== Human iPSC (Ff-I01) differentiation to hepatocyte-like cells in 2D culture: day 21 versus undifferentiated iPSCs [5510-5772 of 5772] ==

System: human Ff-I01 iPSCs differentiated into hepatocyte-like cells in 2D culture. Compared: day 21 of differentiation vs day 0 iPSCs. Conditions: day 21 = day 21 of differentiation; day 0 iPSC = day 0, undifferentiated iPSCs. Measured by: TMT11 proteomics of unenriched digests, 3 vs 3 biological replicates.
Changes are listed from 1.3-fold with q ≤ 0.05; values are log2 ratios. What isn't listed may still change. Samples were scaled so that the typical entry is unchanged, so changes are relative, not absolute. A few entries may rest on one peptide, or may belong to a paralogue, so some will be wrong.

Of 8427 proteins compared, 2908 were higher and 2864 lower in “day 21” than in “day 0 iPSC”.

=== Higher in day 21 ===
C19orf47 Uncharacterized protein C19orf47  +0.7, 3/3 agree, q=0.04
RPL26 Large ribosomal subunit protein uL24  +0.7, 3/3 agree, q=0.009
COMMD7 COMM domain-containing protein 7  +0.7, 3/3 agree, q=0.02
CDC42BPA Serine/threonine-protein kinase MRCK alpha  +0.7, 3/3 agree, q=0.03
LRCH1 Leucine-rich repeat and calponin homology domain-containing protein 1  +0.7, 3/3 agree, q=0.04
MRPL54 Large ribosomal subunit protein mL54  +0.7, 3/3 agree, q=0.03
AP5M1 AP-5 complex subunit mu-1  +0.7, 3/3 agree, q=0.03
WASL Actin nucleation-promoting factor WASL  +0.7, 3/3 agree, q=0.04
TSFM Elongation factor Ts, mitochondrial  +0.7, 3/3 agree, q=0.02
RAB11FIP1 Rab11 family-interacting protein 1  +0.7, 3/3 agree, q=0.01
PARVA Alpha-parvin  +0.6, 3/3 agree, q=0.008
GLG1 Golgi apparatus protein 1  +0.6, 3/3 agree, q=0.009
SOX17 Transcription factor SOX-17  +0.6, 3/3 agree, q=0.04
MAIP1 m-AAA protease-interacting protein 1, mitochondrial  +0.6, 3/3 agree, q=0.02
MRPL34 Ribosomal protein L34  +0.6, 3/3 agree, q=0.04
SRP19 Signal recognition particle 19 kDa protein  +0.6, 3/3 agree, q=0.01
PMPCB Mitochondrial-processing peptidase subunit beta  +0.6, 3/3 agree, q=0.01
PFKFB4 6-phosphofructo-2-kinase/fructose-2,6-bisphosphatase 4  +0.6, 3/3 agree, q=0.02
CDV3 Protein CDV3 homolog  +0.6, 3/3 agree, q=0.008
NPLOC4 Nuclear protein localization protein 4 homolog  +0.6, 3/3 agree, q=0.006
RDX Radixin  +0.6, 3/3 agree, q=0.04
ADAM10 Disintegrin and metalloproteinase domain-containing protein 10  +0.6, 3/3 agree, q=0.02
MRPS6 Small ribosomal subunit protein bS6m  +0.6, 3/3 agree, q=0.02
STXBP6 Syntaxin-binding protein 6  +0.6, 3/3 agree, q=0.04
AKR7A2 Aflatoxin B1 aldehyde reductase member 2  +0.6, 3/3 agree, q=0.04
TRIM56 E3 ubiquitin-protein ligase TRIM56  +0.6, 3/3 agree, q=0.01
VPS50 Syndetin  +0.6, 3/3 agree, q=0.03
ATPAF2 ATP synthase mitochondrial F1 complex assembly factor 2  +0.6, 3/3 agree, q=0.04
COX20 Cytochrome c oxidase assembly protein COX20, mitochondrial  +0.6, 3/3 agree, q=0.03
TIMM21 Mitochondrial import inner membrane translocase subunit Tim21  +0.6, 3/3 agree, q=0.02
MINPP1 Multiple inositol polyphosphate phosphatase 1  +0.6, 3/3 agree, q=0.02
METTL15 12S rRNA N(4)-cytidine methyltransferase METTL15  +0.6, 3/3 agree, q=0.03
BAIAP2 BAR/IMD domain-containing adapter protein 2  +0.6, 3/3 agree, q=0.008
FIS1 Mitochondrial fission 1 protein  +0.6, 3/3 agree, q=0.02
GRAMD1B GRAM domain-containing protein 1B  +0.6, 3/3 agree, q=0.04
SCRIB Protein scribble homolog  +0.6, 3/3 agree, q=0.03
DCAKD Dephospho-CoA kinase domain-containing protein  +0.6, 3/3 agree, q=0.04
M6PR Cation-dependent mannose-6-phosphate receptor  +0.6, 3/3 agree, q=0.02
STOML2 Stomatin-like protein 2, mitochondrial  +0.6, 3/3 agree, q=0.03
NID1 Nidogen-1  +0.6, 3/3 agree, q=0.04
SLC15A4 Solute carrier family 15 member 4  +0.6, 3/3 agree, q=0.03
RCC1 Regulator of chromosome condensation  +0.6, 3/3 agree, q=0.03
HIBCH 3-hydroxyisobutyryl-CoA hydrolase, mitochondrial  +0.6, 3/3 agree, q=0.02
HSPB1 Heat shock protein beta-1  +0.6, 3/3 agree, q=0.02
RAB3C Ras-related protein Rab-3C  +0.6, 3/3 agree, q=0.04
PDPK1 3-phosphoinositide-dependent protein kinase 1  +0.6, 3/3 agree, q=0.03
RPL24 60S ribosomal protein L24  +0.6, 3/3 agree, q=0.008
GTF2H1 General transcription factor IIH subunit 1  +0.6, 3/3 agree, q=0.03
RELA Transcription factor p65  +0.6, 3/3 agree, q=0.02
MAP4 Microtubule-associated protein  +0.6, 3/3 agree, q=0.009
ZDHHC5 Palmitoyltransferase ZDHHC5  +0.6, 3/3 agree, q=0.05
MRPL44 Large ribosomal subunit protein mL44  +0.6, 3/3 agree, q=0.01
RXRA Retinoic acid receptor RXR-alpha  +0.6, 3/3 agree, q=0.02
YME1L1 ATP-dependent zinc metalloprotease YME1L1  +0.6, 3/3 agree, q=0.02
ZC3HAV1 Zinc finger CCCH-type antiviral protein 1  +0.6, 3/3 agree, q=0.007
STX4 Syntaxin-4  +0.6, 3/3 agree, q=0.05
VRK2 Serine/threonine-protein kinase VRK2  +0.6, 3/3 agree, q=0.02
ACVR1 Activin receptor type-1  +0.6, 3/3 agree, q=0.03
COMMD9 COMM domain-containing protein 9  +0.6, 3/3 agree, q=0.03
TOMM40 Mitochondrial import receptor subunit TOM40 homolog  +0.6, 3/3 agree, q=0.009
MFN2 Mitofusin-2  +0.6, 3/3 agree, q=0.02
SS18L1 Calcium-responsive transactivator  +0.6, 3/3 agree, q=0.04
ATP6V1D V-type proton ATPase subunit D  +0.6, 3/3 agree, q=0.02
CDKN2AIP CDKN2A-interacting protein  +0.6, 3/3 agree, q=0.02
HPS5 BLOC-2 complex member HPS5  +0.6, 3/3 agree, q=0.03
NUP210 Nuclear pore membrane glycoprotein 210  +0.6, 3/3 agree, q=0.04
FREM2 FRAS1-related extracellular matrix protein 2  +0.6, 3/3 agree, q=0.03
INTS12 Integrator complex subunit 12  +0.6, 3/3 agree, q=0.03
RPL28 Large ribosomal subunit protein eL28  +0.6, 3/3 agree, q=0.02
RREB1 Ras-responsive element-binding protein 1  +0.6, 3/3 agree, q=0.05
ANKLE2 Ankyrin repeat and LEM domain-containing protein 2  +0.6, 3/3 agree, q=0.01
EXOC3 Exocyst complex component 3  +0.6, 3/3 agree, q=0.01
GIPC1 PDZ domain-containing protein GIPC1  +0.6, 3/3 agree, q=0.01
TAOK2 Serine/threonine-protein kinase TAO2  +0.6, 3/3 agree, q=0.03
NDUFS2 NADH dehydrogenase [ubiquinone] iron-sulfur protein 2, mitochondrial  +0.6, 3/3 agree, q=0.01
SEC24B Protein transport protein Sec24B  +0.6, 3/3 agree, q=0.01
NCOA4 Nuclear receptor coactivator 4  +0.6, 3/3 agree, q=0.04
GPX4 Glutathione peroxidase  +0.6, 3/3 agree, q=0.04
AFDN Afadin  +0.6, 3/3 agree, q=0.02
RPL35A Large ribosomal subunit protein eL33  +0.6, 3/3 agree, q=0.01
SNX27 Sorting nexin-27  +0.6, 3/3 agree, q=0.02
PIP4K2C Phosphatidylinositol 5-phosphate 4-kinase type-2 gamma  +0.6, 3/3 agree, q=0.02
RPL36A-HNRNPH2 60S ribosomal protein L36a  +0.6, 3/3 agree, q=0.04
VPS18 Vacuolar protein sorting-associated protein 18 homolog  +0.6, 3/3 agree, q=0.02
RPL10A Large ribosomal subunit protein uL1  +0.6, 3/3 agree, q=0.01
MRPS18B Small ribosomal subunit protein mS40  +0.6, 3/3 agree, q=0.02
BCKDHA 2-oxoisovalerate dehydrogenase subunit alpha, mitochondrial  +0.6, 3/3 agree, q=0.02
FGD4 FYVE, RhoGEF and PH domain-containing protein 4  +0.6, 3/3 agree, q=0.01
ABCF1 ATP-binding cassette sub-family F member 1  +0.6, 3/3 agree, q=0.01
MRPS35 Small ribosomal subunit protein mS35  +0.6, 3/3 agree, q=0.02
MRPL2 Large ribosomal subunit protein uL2m  +0.6, 3/3 agree, q=0.04
RNF14 E3 ubiquitin-protein ligase RNF14  +0.5, 3/3 agree, q=0.03
PMM2 Phosphomannomutase 2  +0.5, 3/3 agree, q=0.03
PARD6B Partitioning defective 6 homolog beta  +0.5, 3/3 agree, q=0.03
PDPR Pyruvate dehydrogenase phosphatase regulatory subunit, mitochondrial  +0.5, 3/3 agree, q=0.02
MRPS34 28S ribosomal protein S34, mitochondrial  +0.5, 3/3 agree, q=0.04
MPRIP Myosin phosphatase Rho-interacting protein  +0.5, 3/3 agree, q=0.02
ATP5PD ATP synthase peripheral stalk subunit d, mitochondrial  +0.5, 3/3 agree, q=0.04
RABGAP1L Rab GTPase-activating protein 1-like  +0.5, 3/3 agree, q=0.02
ESYT1 Extended synaptotagmin-1  +0.5, 3/3 agree, q=0.04
ARHGAP17 Rho GTPase-activating protein 17  +0.5, 3/3 agree, q=0.02
MRPL57 Large ribosomal subunit protein mL63  +0.5, 3/3 agree, q=0.04
ARMC10 Armadillo repeat-containing protein 10  +0.5, 3/3 agree, q=0.04
NUCB2 Nucleobindin-2  +0.5, 3/3 agree, q=0.03
NDUFA6 NADH dehydrogenase [ubiquinone] 1 alpha subcomplex subunit 6  +0.5, 3/3 agree, q=0.03
GSN Gelsolin  +0.5, 3/3 agree, q=0.05
WWC3 Protein WWC3  +0.5, 3/3 agree, q=0.05
AP5B1 AP-5 complex subunit beta-1  +0.5, 3/3 agree, q=0.04
ISOC1 Isochorismatase domain-containing protein 1  +0.5, 3/3 agree, q=0.01
STAT2 Signal transducer and activator of transcription 2  +0.5, 3/3 agree, q=0.04
GFM2 Ribosome-releasing factor 2, mitochondrial  +0.5, 3/3 agree, q=0.04
FKBP7 Peptidyl-prolyl cis-trans isomerase FKBP7  +0.5, 3/3 agree, q=0.05
GATA6 Transcription factor GATA-6  +0.5, 3/3 agree, q=0.05
PLIN3 Perilipin-3  +0.5, 3/3 agree, q=0.04
SNX17 Sorting nexin-17  +0.5, 3/3 agree, q=0.03
PACS1 Phosphofurin acidic cluster sorting protein 1  +0.5, 3/3 agree, q=0.03
SPAG9 C-Jun-amino-terminal kinase-interacting protein 4  +0.5, 3/3 agree, q=0.02
DHDDS Dehydrodolichyl diphosphate synthase complex subunit DHDDS  +0.5, 3/3 agree, q=0.04
MRPL22 39S ribosomal protein L22, mitochondrial  +0.5, 3/3 agree, q=0.02
PCMT1 Protein-L-isoaspartate O-methyltransferase  +0.5, 3/3 agree, q=0.05
ECHDC1 Ethylmalonyl-CoA decarboxylase  +0.5, 3/3 agree, q=0.02
IMMT MICOS complex subunit MIC60  +0.5, 3/3 agree, q=0.04
IDH1 Isocitrate dehydrogenase [NADP] cytoplasmic  +0.5, 3/3 agree, q=0.04
MRPS28 Small ribosomal subunit protein bS1m  +0.5, 3/3 agree, q=0.05
VPS53 Vacuolar protein sorting-associated protein 53 homolog  +0.5, 3/3 agree, q=0.04
MYH9 Myosin-9  +0.5, 3/3 agree, q=0.02
SNX1 Sorting nexin-1  +0.5, 3/3 agree, q=0.02
MGST3 Microsomal glutathione S-transferase 3  +0.5, 3/3 agree, q=0.03
ZBTB10 Zinc finger and BTB domain-containing protein 10  +0.5, 3/3 agree, q=0.05
CLINT1 Clathrin interactor 1  +0.5, 3/3 agree, q=0.03
PABPC4 Polyadenylate-binding protein 4  +0.5, 3/3 agree, q=0.03
RBMS1 RNA-binding motif, single-stranded-interacting protein 1  +0.5, 3/3 agree, q=0.04
VPS35 Vacuolar protein sorting-associated protein 35  +0.5, 3/3 agree, q=0.02
TTC38 Tetratricopeptide repeat protein 38  +0.5, 3/3 agree, q=0.04
RTN3 Reticulon-3  +0.5, 3/3 agree, q=0.05
CAPN1 Calpain-1 catalytic subunit  +0.5, 3/3 agree, q=0.04
TLN1 Talin-1  +0.5, 3/3 agree, q=0.04
EXOC6B Exocyst complex component 6B  +0.5, 3/3 agree, q=0.04
PTPRK Protein-tyrosine-phosphatase  +0.5, 3/3 agree, q=0.03
NDUFS8 NADH dehydrogenase [ubiquinone] iron-sulfur protein 8, mitochondrial  +0.4, 3/3 agree, q=0.05
MYL3 Myosin light chain 3  +0.4, 3/3 agree, q=0.02
RPL31 Large ribosomal subunit protein eL31  +0.4, 3/3 agree, q=0.03
TLN2 Talin-2  +0.4, 3/3 agree, q=0.03
SNX9 Sorting nexin-9  +0.4, 3/3 agree, q=0.04
MESD LRP chaperone MESD  +0.4, 3/3 agree, q=0.04
EPS15 Epidermal growth factor receptor substrate 15  +0.4, 3/3 agree, q=0.04
NAXE NAD(P)H-hydrate epimerase  +0.4, 3/3 agree, q=0.05
SEC23IP SEC23-interacting protein  +0.4, 3/3 agree, q=0.02
SPART Spartin  +0.4, 3/3 agree, q=0.04
CAPZA1 F-actin-capping protein subunit alpha-1  +0.4, 3/3 agree, q=0.05
DBNL Drebrin-like protein  +0.4, 3/3 agree, q=0.04
VPS52 Vacuolar protein sorting-associated protein 52 homolog  +0.4, 3/3 agree, q=0.04
TXNDC12 Thioredoxin domain-containing protein 12  +0.4, 3/3 agree, q=0.05

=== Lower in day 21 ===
EP400 E1A-binding protein p400  -0.5, 3/3 agree, q=0.03
SNRNP27 U4/U6.U5 small nuclear ribonucleoprotein 27 kDa protein  -0.5, 3/3 agree, q=0.03
PPHLN1 Periphilin-1  -0.5, 3/3 agree, q=0.01
CDC40 Pre-mRNA-processing factor 17  -0.5, 3/3 agree, q=0.04
EIF4G2 Eukaryotic translation initiation factor 4 gamma 2  -0.5, 3/3 agree, q=0.02
RARS1 Arginine--tRNA ligase, cytoplasmic  -0.5, 3/3 agree, q=0.02
GCN1 Stalled ribosome sensor GCN1  -0.5, 3/3 agree, q=0.05
DYRK1A Dual specificity tyrosine-phosphorylation-regulated kinase 1A  -0.5, 3/3 agree, q=0.05
PSMC3 26S proteasome regulatory subunit 6A  -0.5, 3/3 agree, q=0.02
IMP4 U3 small nucleolar ribonucleoprotein protein IMP4  -0.5, 3/3 agree, q=0.02
KARS1 Lysine--tRNA ligase  -0.5, 3/3 agree, q=0.02
UNC45A Protein unc-45 homolog A  -0.5, 3/3 agree, q=0.02
BCL7C B-cell CLL/lymphoma 7 protein family member C  -0.5, 3/3 agree, q=0.03
DHX16 Pre-mRNA-splicing factor ATP-dependent RNA helicase DHX16  -0.5, 3/3 agree, q=0.02
IGF2BP3 Insulin-like growth factor 2 mRNA-binding protein 3  -0.5, 3/3 agree, q=0.02
PUS1 tRNA pseudouridine synthase  -0.5, 3/3 agree, q=0.02
PAXBP1 PAX3- and PAX7-binding protein 1  -0.5, 3/3 agree, q=0.02
GPATCH8 G patch domain-containing protein 8  -0.5, 3/3 agree, q=0.02
MIOS GATOR2 complex protein MIOS  -0.5, 3/3 agree, q=0.03
EIF3I Eukaryotic translation initiation factor 3 subunit I  -0.5, 3/3 agree, q=0.02
TDRD3 Tudor domain-containing protein 3  -0.5, 3/3 agree, q=0.04
KANK2 KN motif and ankyrin repeat domain-containing protein 2  -0.5, 3/3 agree, q=0.05
CALM2 Calmodulin  -0.5, 3/3 agree, q=0.02
CNN3 Calponin-3  -0.5, 3/3 agree, q=0.01
SEMA4C Semaphorin-4C  -0.5, 3/3 agree, q=0.03
EEF1A1 Elongation factor 1-alpha 1  -0.5, 3/3 agree, q=0.04
ZC3H18 Zinc finger CCCH domain-containing protein 18  -0.5, 3/3 agree, q=0.02
TARDBP TAR DNA-binding protein 43  -0.5, 3/3 agree, q=0.02
SRSF4 Serine/arginine-rich splicing factor 4  -0.5, 3/3 agree, q=0.02
ARAP1 Arf-GAP with Rho-GAP domain, ANK repeat and PH domain-containing protein 1  -0.5, 3/3 agree, q=0.04
HTT Huntingtin  -0.5, 3/3 agree, q=0.04
ARHGEF7 Rho guanine nucleotide exchange factor 7  -0.5, 3/3 agree, q=0.03
MRE11 Double-strand break repair protein MRE11  -0.5, 3/3 agree, q=0.01
MARK3 MAP/microtubule affinity-regulating kinase 3  -0.5, 3/3 agree, q=0.04
GPBP1 Vasculin  -0.5, 3/3 agree, q=0.05
MOB4 MOB-like protein phocein  -0.5, 3/3 agree, q=0.04
RBM6 RNA-binding protein 6  -0.5, 3/3 agree, q=0.02
HSBP1 Heat shock factor-binding protein 1  -0.5, 3/3 agree, q=0.02
LIMK1 LIM domain kinase 1  -0.5, 3/3 agree, q=0.04
RBM45 RNA-binding protein 45  -0.5, 3/3 agree, q=0.04
UPF2 Regulator of nonsense transcripts 2  -0.5, 3/3 agree, q=0.04
BAG6 Large proline-rich protein BAG6  -0.5, 3/3 agree, q=0.04
INTS13 Integrator complex subunit 13  -0.5, 3/3 agree, q=0.02
RECQL ATP-dependent DNA helicase Q1  -0.5, 3/3 agree, q=0.01
UCHL5 Ubiquitin carboxyl-terminal hydrolase  -0.5, 3/3 agree, q=0.02
DYNC1I2 Cytoplasmic dynein 1 intermediate chain 2  -0.5, 3/3 agree, q=0.01
GDAP1 Ganglioside-induced differentiation-associated protein 1  -0.5, 3/3 agree, q=0.02
EIF3D Eukaryotic translation initiation factor 3 subunit D  -0.5, 3/3 agree, q=0.02
MTPAP Poly(A) RNA polymerase, mitochondrial  -0.5, 3/3 agree, q=0.03
PXN Paxillin  -0.5, 3/3 agree, q=0.04
SMG8 Nonsense-mediated mRNA decay factor SMG8  -0.5, 3/3 agree, q=0.04
CPSF7 Cleavage and polyadenylation specificity factor subunit 7  -0.5, 3/3 agree, q=0.02
SNU13 NHP2-like protein 1  -0.5, 3/3 agree, q=0.04
SON Protein SON  -0.5, 3/3 agree, q=0.03
PSMC1 26S proteasome regulatory subunit 4  -0.5, 3/3 agree, q=0.02
PSMB4 Proteasome subunit beta type-4  -0.5, 3/3 agree, q=0.04
CCNT2 Cyclin-T2  -0.5, 3/3 agree, q=0.04
GALNT7 N-acetylgalactosaminyltransferase 7  -0.5, 3/3 agree, q=0.02
GRIPAP1 GRIP1-associated protein 1  -0.5, 3/3 agree, q=0.03
PRPF31 U4/U6 small nuclear ribonucleoprotein Prp31  -0.5, 3/3 agree, q=0.01
KHDRBS1 KH domain-containing, RNA-binding, signal transduction-associated protein 1  -0.5, 3/3 agree, q=0.02
RPS27A Ubiquitin-ribosomal protein eS31 fusion protein  -0.5, 3/3 agree, q=0.02
CTSC Dipeptidyl peptidase 1  -0.5, 3/3 agree, q=0.04
PSMA3 Proteasome subunit alpha type-3  -0.5, 3/3 agree, q=0.05
USP24 Ubiquitin carboxyl-terminal hydrolase 24  -0.5, 3/3 agree, q=0.02
TXNRD1 Thioredoxin reductase 1, cytoplasmic  -0.5, 3/3 agree, q=0.02
SIRT5 NAD-dependent protein deacylase sirtuin-5, mitochondrial  -0.5, 3/3 agree, q=0.04
PSMD4 26S proteasome non-ATPase regulatory subunit 4  -0.5, 3/3 agree, q=0.03
CDC5L Cell division cycle 5-like protein  -0.5, 3/3 agree, q=0.02
LPCAT1 Lysophosphatidylcholine acyltransferase 1  -0.5, 3/3 agree, q=0.03
SPAST Spastin  -0.4, 3/3 agree, q=0.04
ZC3H11A Zinc finger CCCH domain-containing protein 11A  -0.4, 3/3 agree, q=0.03
DNM1L Dynamin-1-like protein  -0.4, 3/3 agree, q=0.05
PRP4K Serine/threonine-protein kinase PRP4 homolog  -0.4, 3/3 agree, q=0.04
PALS2 Protein PALS2  -0.4, 3/3 agree, q=0.04
CKAP5 Cytoskeleton-associated protein 5  -0.4, 3/3 agree, q=0.02
STRN3 Striatin-3  -0.4, 3/3 agree, q=0.02
PITPNB Phosphatidylinositol transfer protein beta isoform  -0.4, 3/3 agree, q=0.03
PRRC2A Protein PRRC2A  -0.4, 3/3 agree, q=0.03
ISG20L2 Interferon-stimulated 20 kDa exonuclease-like 2  -0.4, 3/3 agree, q=0.05
TAB1 TGF-beta-activated kinase 1 and MAP3K7-binding protein 1  -0.4, 3/3 agree, q=0.05
DHODH Dihydroorotate dehydrogenase (quinone), mitochondrial  -0.4, 3/3 agree, q=0.04
ZNF318 Zinc finger protein 318  -0.4, 3/3 agree, q=0.03
PRKD2 Serine/threonine-protein kinase D2  -0.4, 3/3 agree, q=0.05
DHX29 ATP-dependent RNA helicase DHX29  -0.4, 3/3 agree, q=0.04
HDAC1 Histone deacetylase 1  -0.4, 3/3 agree, q=0.04
AGFG1 Arf-GAP domain and FG repeat-containing protein 1  -0.4, 3/3 agree, q=0.05
EIF3L Eukaryotic translation initiation factor 3 subunit L  -0.4, 3/3 agree, q=0.04
SNRPB2 U2 small nuclear ribonucleoprotein B''  -0.4, 3/3 agree, q=0.03
ERH Enhancer of rudimentary homolog  -0.4, 3/3 agree, q=0.04
PSMC2 26S proteasome regulatory subunit 7  -0.4, 3/3 agree, q=0.03
PSMC6 26S proteasome regulatory subunit 10B  -0.4, 3/3 agree, q=0.04
RTCB RNA-splicing ligase RtcB homolog  -0.4, 3/3 agree, q=0.04
YTHDC1 YTH domain-containing protein 1  -0.4, 3/3 agree, q=0.04
HSPA8 Heat shock cognate 71 kDa protein  -0.4, 3/3 agree, q=0.04
EIF3H Eukaryotic translation initiation factor 3 subunit H  -0.4, 3/3 agree, q=0.04
DYNC1H1 Cytoplasmic dynein 1 heavy chain 1  -0.4, 3/3 agree, q=0.05
DDX3X ATP-dependent RNA helicase DDX3X  -0.4, 3/3 agree, q=0.03
RPS26 Small ribosomal subunit protein eS26  -0.4, 3/3 agree, q=0.04
PSMD12 26S proteasome non-ATPase regulatory subunit 12  -0.4, 3/3 agree, q=0.05
CCAR2 Cell cycle and apoptosis regulator protein 2  -0.4, 3/3 agree, q=0.04
CPSF1 Cleavage and polyadenylation specificity factor subunit 1  -0.4, 3/3 agree, q=0.03
SFPQ Splicing factor, proline- and glutamine-rich  -0.4, 3/3 agree, q=0.03
NXF1 Nuclear RNA export factor 1  -0.4, 3/3 agree, q=0.04
RBM22 Pre-mRNA-splicing factor RBM22  -0.4, 3/3 agree, q=0.03
RAD50 DNA repair protein RAD50  -0.4, 3/3 agree, q=0.04
RPL18A 60S ribosomal protein L18a  -0.4, 3/3 agree, q=0.04
RPL4 Large ribosomal subunit protein uL4  -0.4, 3/3 agree, q=0.05
PRPF6 Pre-mRNA-processing factor 6  -0.4, 3/3 agree, q=0.03
GULP1 PTB domain-containing engulfment adapter protein 1  -0.4, 3/3 agree, q=0.04